# Protein composition of resting human CD4+ T cells from peripheral blood (1 to 193 of 4246)

CD4+ helper T cells were purified from the blood of healthy donors by negative magnetic selection. They were frozen straight after isolation without any stimulation, so they are in the quiescent state typical of circulating T cells.

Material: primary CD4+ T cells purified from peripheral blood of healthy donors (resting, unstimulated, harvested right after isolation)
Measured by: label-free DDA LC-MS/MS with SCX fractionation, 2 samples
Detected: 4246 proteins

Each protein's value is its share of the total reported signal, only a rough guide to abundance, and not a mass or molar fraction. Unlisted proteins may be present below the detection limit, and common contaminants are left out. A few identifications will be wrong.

| Rank | Gene or accession | Protein | Amount (%) |
| --- | --- | --- | --- |
| 1 | H4_HUMANHistoneH4 | Histone H4 | 8 |
| 2 | ACTB_HUMANActin | Actin, cytoplasmic 1 | 7.7 |
| 3 | H2B1C_HUMANHistoneH2Btype1-C/E/F/G/I | Histone H2B type 1-C/E/F/G/I | 5.9 |
| 4 | H33_HUMANHistoneH3.3 | Histone H3.3 | 3.9 |
| 5 | Vimentin |  | 2.8 |
| 6 | H2A1J_HUMANHistoneH2Atype1-J | Histone H2A type 1-J | 2.4 |
| 7 | Myosin-9 |  | 1.9 |
| 8 | H13_HUMANHistoneH1.3 | Histone H1.3 | 1.6 |
| 9 | DPP2_HUMANDipeptidylpeptidase2 | Dipeptidyl peptidase 2 | 1.3 |
| 10 | Plastin-2 |  | 1.1 |
| 11 | G3P_HUMANGlyceraldehyde-3-phosphatedehyd | Glyceraldehyde-3-phosphate dehydrogenase | 1.1 |
| 12 | TYB4_HUMANThymosinbeta-4 | Thymosin beta-4 | 1.1 |
| 13 | Coronin-1A |  | 1 |
| 14 | PPIA_HUMANPeptidyl-prolylcis-transisomer | Peptidyl-prolyl cis-trans isomerase A | 0.83 |
| 15 | ANXA6_HUMANAnnexinA6 | Annexin A6 | 0.78 |
| 16 | Moesin |  | 0.74 |
| 17 | ROA2_HUMANHeterogeneousnuclearribonucleo | Heterogeneous nuclear ribonucleoproteins A2/B1 | 0.7 |
| 18 | PGK1_HUMANPhosphoglyceratekinase1 | Phosphoglycerate kinase 1 | 0.65 |
| 19 | TPIS_HUMANTriosephosphateisomerase | Triosephosphate isomerase | 0.62 |
| 20 | 1433Z_HUMAN14-3-3proteinzeta/delta | 14-3-3 protein zeta/delta | 0.61 |
| 21 | GDIR2_HUMANRhoGDP-dissociationinhibitor2 | Rho GDP-dissociation inhibitor 2 | 0.59 |
| 22 | LDHB_HUMANL-lactatedehydrogenaseBchain | L-lactate dehydrogenase B chain | 0.56 |
| 23 | Filamin-A |  | 0.54 |
| 24 | Profilin-1 |  | 0.53 |
| 25 | ENOA_HUMANAlpha-enolase | Alpha-enolase | 0.53 |
| 26 | Cofilin-1 |  | 0.51 |
| 27 | HS90A_HUMANHeatshockproteinHSP90-alpha | Heat shock protein HSP 90-alpha | 0.5 |
| 28 | ANXA1_HUMANAnnexinA1 | Annexin A1 | 0.48 |
| 29 | HSP7C_HUMANHeatshockcognate71kDaprotein | Heat shock cognate 71 kDa protein | 0.46 |
| 30 | KPYM_HUMANPyruvatekinasePKM | Pyruvate kinase PKM | 0.43 |
| 31 | AHNK_HUMANNeuroblastdifferentiation-asso | Neuroblast differentiation-associated protein AHNAK | 0.41 |
| 32 | EF1A1_HUMANElongationfactor1-alpha1 | Elongation factor 1-alpha 1 | 0.41 |
| 33 | HMGB1_HUMANHighmobilitygroupproteinB1 | High mobility group protein B1 | 0.4 |
| 34 | HNRPU_HUMANHeterogeneousnuclearribonucle | Heterogeneous nuclear ribonucleoprotein U | 0.39 |
| 35 | Lamin-B1 |  | 0.38 |
| 36 | TBB4B_HUMANTubulinbeta-4Bchain | Tubulin beta-4B chain | 0.34 |
| 37 | Exportin-2 |  | 0.34 |
| 38 | LDHA_HUMANL-lactatedehydrogenaseAchain | L-lactate dehydrogenase A chain | 0.33 |
| 39 | H3-7 | Histone H3-7 | 0.33 |
| 40 | H2B2E_HUMANHistoneH2Btype2-E | Histone H2B type 2-E | 0.33 |
| 41 | WDR1_HUMANWDrepeat-containingprotein1 | WD repeat-containing protein 1 | 0.32 |
| 42 | EF2_HUMANElongationfactor2 | Elongation factor 2 | 0.32 |
| 43 | ALDOA_HUMANFructose-bisphosphatealdolase | Fructose-bisphosphate aldolase A | 0.31 |
| 44 | RAC2_HUMANRas-relatedC3botulinumtoxinsub | Ras-related C3 botulinum toxin substrate 2 | 0.3 |
| 45 | CAP1_HUMANAdenylylcyclase-associatedprot | Adenylyl cyclase-associated protein 1 | 0.3 |
| 46 | Plectin |  | 0.28 |
| 47 | Nucleolin |  | 0.28 |
| 48 | SPTN1_HUMANSpectrinalphachain | Spectrin alpha chain, non-erythrocytic 1 | 0.27 |
| 49 | SAMH1_HUMANDeoxynucleosidetriphosphatetr | Deoxynucleoside triphosphate triphosphohydrolase SAMHD1 | 0.27 |
| 50 | TBA1B_HUMANTubulinalpha-1Bchain | Tubulin alpha-1B chain | 0.25 |
| 51 | TKT_HUMANTransketolase | Transketolase | 0.25 |
| 52 | ATPB_HUMANATPsynthasesubunitbeta | ATP synthase subunit beta, mitochondrial | 0.25 |
| 53 | XRCC5_HUMANX-rayrepaircross-complementin | X-ray repair cross-complementing protein 5 | 0.25 |
| 54 | K1C10_HUMANKeratin |  | 0.25 |
| 55 | ANXA2_HUMANAnnexinA2 | Annexin A2 | 0.24 |
| 56 | SPTB2_HUMANSpectrinbetachain | Spectrin beta chain, non-erythrocytic 1 | 0.23 |
| 57 | XRCC6_HUMANX-rayrepaircross-complementin | X-ray repair cross-complementing protein 6 | 0.23 |
| 58 | ARP3_HUMANActin-relatedprotein3 | Actin-related protein 3 | 0.22 |
| 59 | HNRPK_HUMANHeterogeneousnuclearribonucle | Heterogeneous nuclear ribonucleoprotein K | 0.22 |
| 60 | PTPRC_HUMANReceptor-typetyrosine-protein | Receptor-type tyrosine-protein phosphatase C | 0.22 |
| 61 | Talin-1 |  | 0.22 |
| 62 | ARC1B_HUMANActin-relatedprotein2/3comple | Actin-related protein 2/3 complex subunit 1B | 0.22 |
| 63 | HNRPC_HUMANHeterogeneousnuclearribonucle | Heterogeneous nuclear ribonucleoproteins C1/C2 | 0.22 |
| 64 | TALDO_HUMANTransaldolase | Transaldolase | 0.21 |
| 65 | PEBP1_HUMANPhosphatidylethanolamine-bind | Phosphatidylethanolamine-binding protein 1 | 0.2 |
| 66 | Lamin-B2 |  | 0.2 |
| 67 | NPM_HUMANNucleophosmin | Nucleophosmin | 0.19 |
| 68 | DEF1_HUMANNeutrophildefensin1 | Neutrophil defensin 1 | 0.19 |
| 69 | FA98B_HUMANProteinFAM98B | Protein FAM98B | 0.19 |
| 70 | PRDX1_HUMANPeroxiredoxin-1 | Peroxiredoxin-1 | 0.19 |
| 71 | COTL1_HUMANCoactosin-likeprotein | Coactosin-like protein | 0.19 |
| 72 | ATPA_HUMANATPsynthasesubunitalpha | ATP synthase subunit alpha, mitochondrial | 0.18 |
| 73 | MYL6_HUMANMyosinlightpolypeptide6 | Myosin light polypeptide 6 | 0.18 |
| 74 | S10A4_HUMANProteinS100-A4 | Protein S100-A4 | 0.18 |
| 75 | K22E_HUMANKeratin |  | 0.18 |
| 76 | HMGB2_HUMANHighmobilitygroupproteinB2 | High mobility group protein B2 | 0.17 |
| 77 | HNRNPA1L3 | Heterogeneous nuclear ribonucleoprotein A1-like 3 | 0.17 |
| 78 | MDHM_HUMANMalatedehydrogenase | Malate dehydrogenase, mitochondrial | 0.17 |
| 79 | Calmodulin-3 |  | 0.17 |
| 80 | Transgelin-2 |  | 0.17 |
| 81 | HNRPL_HUMANHeterogeneousnuclearribonucle | Heterogeneous nuclear ribonucleoprotein L | 0.17 |
| 82 | HP1B3_HUMANHeterochromatinprotein1-bindi | Heterochromatin protein 1-binding protein 3 | 0.17 |
| 83 | IQGA1_HUMANRasGTPase-activating-likeprot | Ras GTPase-activating-like protein IQGAP1 | 0.17 |
| 84 | UBA1_HUMANUbiquitin-likemodifier-activat | Ubiquitin-like modifier-activating enzyme 1 | 0.16 |
| 85 | ACTN4_HUMANAlpha-actinin-4 | Alpha-actinin-4 | 0.16 |
| 86 | PGAM1_HUMANPhosphoglyceratemutase1 | Phosphoglycerate mutase 1 | 0.16 |
| 87 | HNRPD_HUMANHeterogeneousnuclearribonucle | Heterogeneous nuclear ribonucleoprotein D0 | 0.16 |
| 88 | H15_HUMANHistoneH1.5 | Histone H1.5 | 0.16 |
| 89 | PARP1_HUMANPoly[ADP-ribose]polymerase1 |  | 0.15 |
| 90 | CH60_HUMAN60kDaheatshockprotein | 60 kDa heat shock protein, mitochondrial | 0.14 |
| 91 | ROA3_HUMANHeterogeneousnuclearribonucleo | Heterogeneous nuclear ribonucleoprotein A3 | 0.14 |
| 92 | PDIA3_HUMANProteindisulfide-isomeraseA3 | Protein disulfide-isomerase A3 | 0.14 |
| 93 | MDHC_HUMANMalatedehydrogenase | Malate dehydrogenase, cytoplasmic | 0.14 |
| 94 | RACK1_HUMANReceptorofactivatedproteinCki | Receptor of activated protein C kinase 1 | 0.14 |
| 95 | ILF3_HUMANInterleukinenhancer-bindingfac | Interleukin enhancer-binding factor 3 | 0.14 |
| 96 | HCLS1_HUMANHematopoieticlineagecell-spec | Hematopoietic lineage cell-specific protein | 0.13 |
| 97 | GNAI2_HUMANGuaninenucleotide-bindingprot | Guanine nucleotide-binding protein G(i) subunit alpha-2 | 0.13 |
| 98 | SODC_HUMANSuperoxidedismutase[Cu-Zn] | Superoxide dismutase | 0.13 |
| 99 | RAN_HUMANGTP-bindingnuclearproteinRan | GTP-binding nuclear protein Ran | 0.13 |
| 100 | GDIB_HUMANRabGDPdissociationinhibitorbet | Rab GDP dissociation inhibitor beta | 0.13 |
| 101 | GDIR1_HUMANRhoGDP-dissociationinhibitor1 | Rho GDP-dissociation inhibitor 1 | 0.13 |
| 102 | PRKDC_HUMANDNA-dependentproteinkinasecat | DNA-dependent protein kinase catalytic subunit | 0.13 |
| 103 | 1433B_HUMAN14-3-3proteinbeta/alpha | 14-3-3 protein beta/alpha | 0.12 |
| 104 | DX39B_HUMANSpliceosomeRNAhelicaseDDX39B | Spliceosome RNA helicase DDX39B | 0.12 |
| 105 | HS90B_HUMANHeatshockproteinHSP90-beta | Heat shock protein HSP 90-beta | 0.12 |
| 106 | BIP_HUMANEndoplasmicreticulumchaperoneBi | Endoplasmic reticulum chaperone BiP | 0.12 |
| 107 | SFPQ_HUMANSplicingfactor | Splicing factor, proline- and glutamine-rich | 0.12 |
| 108 | PSME1_HUMANProteasomeactivatorcomplexsub | Proteasome activator complex subunit 1 | 0.12 |
| 109 | CLH1_HUMANClathrinheavychain1 | Clathrin heavy chain 1 | 0.12 |
| 110 | DDX17_HUMANProbableATP-dependentRNAhelic | Probable ATP-dependent RNA helicase DDX17 | 0.12 |
| 111 | HNRPR_HUMANHeterogeneousnuclearribonucle | Heterogeneous nuclear ribonucleoprotein R | 0.12 |
| 112 | PRDX2_HUMANPeroxiredoxin-2 | Peroxiredoxin-2 | 0.12 |
| 113 | ACTN1_HUMANAlpha-actinin-1 | Alpha-actinin-1 | 0.12 |
| 114 | IL16_HUMANPro-interleukin-16 | Pro-interleukin-16 | 0.11 |
| 115 | HNRPM_HUMANHeterogeneousnuclearribonucle | Heterogeneous nuclear ribonucleoprotein M | 0.11 |
| 116 | DHX9_HUMANATP-dependentRNAhelicaseA | ATP-dependent RNA helicase A | 0.11 |
| 117 | LMNA_HUMANPrelamin-A/C | Prelamin-A/C | 0.11 |
| 118 | ARPC3_HUMANActin-relatedprotein2/3comple | Actin-related protein 2/3 complex subunit 3 | 0.11 |
| 119 | CAZA1_HUMANF-actin-cappingproteinsubunit | F-actin-capping protein subunit alpha-1 | 0.11 |
| 120 | ARPC2_HUMANActin-relatedprotein2/3comple | Actin-related protein 2/3 complex subunit 2 | 0.11 |
| 121 | RL4_HUMAN60SribosomalproteinL4 | 60S ribosomal protein L4 | 0.11 |
| 122 | EVL_HUMANEna/VASP-likeprotein | Ena/VASP-like protein | 0.11 |
| 123 | RL7_HUMAN60SribosomalproteinL7 | 60S ribosomal protein L7 | 0.11 |
| 124 | APEX1_HUMANDNA-(apurinicorapyrimidinicsi | DNA-(apurinic or apyrimidinic site) lyase | 0.11 |
| 125 | RL5_HUMAN60SribosomalproteinL5 | 60S ribosomal protein L5 | 0.1 |
| 126 | Septin-7 |  | 0.1 |
| 127 | H1X_HUMANHistoneH1x | Histone H1x | 0.1 |
| 128 | CAPZB_HUMANF-actin-cappingproteinsubunit | F-actin-capping protein subunit beta | 0.1 |
| 129 | GIMA4_HUMANGTPaseIMAPfamilymember4 | GTPase IMAP family member 4 | 0.1 |
| 130 | H2AZ_HUMANHistoneH2A.Z | Histone H2A.Z | 0.099 |
| 131 | ARPC4_HUMANActin-relatedprotein2/3comple | Actin-related protein 2/3 complex subunit 4 | 0.098 |
| 132 | MIF_HUMANMacrophagemigrationinhibitoryfa | Macrophage migration inhibitory factor | 0.096 |
| 133 | FBRL_HUMANrRNA2'-O-methyltransferasefibr | rRNA 2-O-methyltransferase fibrillarin | 0.096 |
| 134 | Septin-6 |  | 0.095 |
| 135 | DHE3_HUMANGlutamatedehydrogenase1 | Glutamate dehydrogenase 1, mitochondrial | 0.095 |
| 136 | Hexokinase-1 |  | 0.095 |
| 137 | RLA2_HUMAN60SacidicribosomalproteinP2 | 60S acidic ribosomal protein P2 | 0.095 |
| 138 | Calreticulin |  | 0.095 |
| 139 | Galectin-1 |  | 0.094 |
| 140 | RSSA_HUMAN40SribosomalproteinSA | 40S ribosomal protein SA | 0.094 |
| 141 | RBMX_HUMANRNA-bindingmotifprotein | RNA-binding motif protein, X chromosome | 0.094 |
| 142 | PTBP1_HUMANPolypyrimidinetract-bindingpr | Polypyrimidine tract-binding protein 1 | 0.093 |
| 143 | TCPQ_HUMANT-complexprotein1subunittheta | T-complex protein 1 subunit theta | 0.092 |
| 144 | G6PI_HUMANGlucose-6-phosphateisomerase | Glucose-6-phosphate isomerase | 0.091 |
| 145 | HS71B_HUMANHeatshock70kDaprotein1B | Heat shock 70 kDa protein 1B | 0.091 |
| 146 | S10A6_HUMANProteinS100-A6 | Protein S100-A6 | 0.09 |
| 147 | NONO_HUMANNon-POUdomain-containingoctame | Non-POU domain-containing octamer-binding protein | 0.09 |
| 148 | PCBP1_HUMANPoly(rC)-bindingprotein1 | Poly(rC)-binding protein 1 | 0.09 |
| 149 | TCPG_HUMANT-complexprotein1subunitgamma | T-complex protein 1 subunit gamma | 0.09 |
| 150 | LSP1_HUMANLymphocyte-specificprotein1 | Lymphocyte-specific protein 1 | 0.09 |
| 151 | TPM4_HUMANTropomyosinalpha-4chain | Tropomyosin alpha-4 chain | 0.088 |
| 152 | TERA_HUMANTransitionalendoplasmicreticul | Transitional endoplasmic reticulum ATPase | 0.088 |
| 153 | RL3_HUMAN60SribosomalproteinL3 | 60S ribosomal protein L3 | 0.088 |
| 154 | EFTU_HUMANElongationfactorTu | Elongation factor Tu, mitochondrial | 0.088 |
| 155 | ARP2_HUMANActin-relatedprotein2 | Actin-related protein 2 | 0.088 |
| 156 | TCP4_HUMANActivatedRNApolymeraseIItransc | Activated RNA polymerase II transcriptional coactivator p15 | 0.088 |
| 157 | ANXA5_HUMANAnnexinA5 | Annexin A5 | 0.087 |
| 158 | IF5A1_HUMANEukaryotictranslationinitiati | Eukaryotic translation initiation factor 5A-1 | 0.087 |
| 159 | PTMA_HUMANProthymosinalpha | Prothymosin alpha | 0.086 |
| 160 | TCPB_HUMANT-complexprotein1subunitbeta | T-complex protein 1 subunit beta | 0.084 |
| 161 | SPB9_HUMANSerpinB9 | Serpin B9 | 0.082 |
| 162 | RL8_HUMAN60SribosomalproteinL8 | 60S ribosomal protein L8 | 0.082 |
| 163 | Ezrin |  | 0.082 |
| 164 | MYO1G_HUMANUnconventionalmyosin-Ig | Unconventional myosin-Ig | 0.081 |
| 165 | ILEU_HUMANLeukocyteelastaseinhibitor | Leukocyte elastase inhibitor | 0.081 |
| 166 | RL6_HUMAN60SribosomalproteinL6 | 60S ribosomal protein L6 | 0.08 |
| 167 | RLA0_HUMAN60SacidicribosomalproteinP0 | 60S acidic ribosomal protein P0 | 0.08 |
| 168 | NOP56_HUMANNucleolarprotein56 | Nucleolar protein 56 | 0.08 |
| 169 | HMGN1_HUMANNon-histonechromosomalprotein | Non-histone chromosomal protein HMG-14 | 0.08 |
| 170 | RL10A_HUMAN60SribosomalproteinL10a | 60S ribosomal protein L10a | 0.079 |
| 171 | NUMA1_HUMANNuclearmitoticapparatusprotei | Nuclear mitotic apparatus protein 1 | 0.079 |
| 172 | PARK7_HUMANProtein/nucleicaciddeglycaseD | Protein/nucleic acid deglycase DJ-1 | 0.078 |
| 173 | RL7A_HUMAN60SribosomalproteinL7a | 60S ribosomal protein L7a | 0.078 |
| 174 | Septin-1 |  | 0.078 |
| 175 | SH3L3_HUMANSH3domain-bindingglutamicacid | SH3 domain-binding glutamic acid-rich-like protein 3 | 0.078 |
| 176 | PPIB_HUMANPeptidyl-prolylcis-transisomer | Peptidyl-prolyl cis-trans isomerase B | 0.078 |
| 177 | HNRH1_HUMANHeterogeneousnuclearribonucle | Heterogeneous nuclear ribonucleoprotein H | 0.077 |
| 178 | MECP2_HUMANMethyl-CpG-bindingprotein2 | Methyl-CpG-binding protein 2 | 0.077 |
| 179 | Septin-9 |  | 0.076 |
| 180 | ALDOC_HUMANFructose-bisphosphatealdolase | Fructose-bisphosphate aldolase C | 0.075 |
| 181 | ML12A_HUMANMyosinregulatorylightchain12A | Myosin regulatory light chain 12A | 0.075 |
| 182 | PSME2_HUMANProteasomeactivatorcomplexsub | Proteasome activator complex subunit 2 | 0.074 |
| 183 | TCPA_HUMANT-complexprotein1subunitalpha | T-complex protein 1 subunit alpha | 0.074 |
| 184 | PGM2_HUMANPhosphoglucomutase-2 | Phosphoglucomutase-2 | 0.074 |
| 185 | ANX11_HUMANAnnexinA11 | Annexin A11 | 0.074 |
| 186 | TCPE_HUMANT-complexprotein1subunitepsilo | T-complex protein 1 subunit epsilon | 0.073 |
| 187 | Testin |  | 0.073 |
| 188 | CH10_HUMAN10kDaheatshockprotein | 10 kDa heat shock protein, mitochondrial | 0.073 |
| 189 | AN32A_HUMANAcidicleucine-richnuclearphos | Acidic leucine-rich nuclear phosphoprotein 32 family member A | 0.073 |
| 190 | LAP2A_HUMANLamina-associatedpolypeptide2 | Lamina-associated polypeptide 2, isoform alpha | 0.072 |
| 191 | STIP1_HUMANStress-induced-phosphoprotein | Stress-induced-phosphoprotein 1 | 0.072 |
| 192 | STAT1_HUMANSignaltransducerandactivatoro | Signal transducer and activator of transcription 1-alpha/beta | 0.072 |
| 193 | RL30_HUMAN60SribosomalproteinL30 | 60S ribosomal protein L30 | 0.071 |

Histones, actin and other cytoskeletal proteins lead the list, which fits resting lymphocytes with their large nucleus and scant cytoplasm. Leukocyte-specific cytoskeletal regulators such as plastin-2, coronin-1A and RAC2 also rank high. Dipeptidyl peptidase 2, an enzyme linked to keeping lymphocytes quiescent, is among the most abundant proteins.